**H2B.9 (Histone H2B.9) in Oryza sativa**

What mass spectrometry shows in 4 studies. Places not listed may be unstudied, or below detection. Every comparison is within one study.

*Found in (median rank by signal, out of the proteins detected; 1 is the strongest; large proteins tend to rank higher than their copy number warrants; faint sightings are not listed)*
• leaf	#80 of 7500 (3 studies, 21 to 100)
• seed	#210 of 6000 (1 study)
• anther	#790 of 1700 (1 study)